# Ppp1r1a (Protein phosphatase 1 regulatory subunit 1A) in Rattus norvegicus

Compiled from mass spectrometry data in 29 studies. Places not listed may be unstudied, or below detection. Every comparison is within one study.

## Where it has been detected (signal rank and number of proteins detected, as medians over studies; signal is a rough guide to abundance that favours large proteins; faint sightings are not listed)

  frontal cortex; no. 930 of 4800 (1 study)
  visual cortex; no. 610 of 1900 (1 study)
  muscle; no. 650 of 1400 (1 study)
  INS-1 cells; no. 1300 of 4600 (1 study)
  kidney; no. 1500 of 4000 (6 studies, 1300 to 4800)
  cortical neurons; no. 1700 of 4700 (1 study)
  brain; no. 1500 of 3400 (4 studies, 940 to 2400)
  kidney tubules; no. 2100 of 5900 (1 study)
  skeletal muscle; no. 1400 of 2600 (2 studies, 1100 to 1700)
  hippocampus; no. 1900 of 4800 (5 studies, 220 to 2800)
  neocortex; no. 2000 of 3300 (1 study)
  neurointermediate lobe of pituitary; no. 3000 of 7400 (2 studies, 2900 to 3100)
  INS-1 832/13 cells; no. 2000 of 3200 (1 study)
  medial prefrontal cortex; no. 2700 of 4500 (1 study)
  right atrium; no. 3100 of 5700 (1 study)
  spinal cord; no. 3400 of 6700 (2 studies, 3300 to 3500)
  left atrium; no. 3100 of 5600 (1 study)
  nucleus accumbens; no. 3200 of 5900 (2 studies, 3200 to 3300)
  INS-1E cells; no. 3400 of 6300 (2 studies, 1500 to 5400)
  trigeminal ganglion; no. 3100 of 4800 (1 study)
  cerebellar white matter; no. 3400 of 4900 (1 study)
  glomerulus; no. 4000 of 6200 (1 study)

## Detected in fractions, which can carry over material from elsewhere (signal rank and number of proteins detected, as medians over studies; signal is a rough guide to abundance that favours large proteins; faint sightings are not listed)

  INS-1E cells, cytoplasm; no. 1300 of 6800 (1 study)

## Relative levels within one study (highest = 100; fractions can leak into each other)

  right atrium 100, left atrium 75, left ventricle 26, right ventricle 23
  kidney 100, skeletal muscle 94
  fractions of INS-1E cells: cytoplasm 100, whole 8

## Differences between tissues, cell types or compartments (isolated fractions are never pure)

  Rattus norvegicus INS-1E cells; cytoplasm vs total lysate: 7.9-fold higher (n=3)
  Rattus norvegicus; kidney vs lung: quantified only in kidney (n=8, technical repeats)
  Rattus norvegicus; tubules vs glomeruli, after ex vivo perifusion: 5.7-fold higher (n=3)
  heart tissue of rats; left atrium vs left ventricle: 2.9-fold higher (n=3)
  Rattus norvegicus; liver vs brain: quantified only in brain (n=8, technical repeats)
  Rattus norvegicus; skeletal muscle vs liver, both fresh frozen: quantified only in muscle frozen (n=4)
  heart tissue of rats; right atrium vs right ventricle: 3.6-fold higher (n=3)
  Rattus norvegicus; skeletal muscle vs heart: 5.5-fold higher (n=8, technical repeats)
  Rattus norvegicus; testis vs kidney: quantified only in kidney (n=4)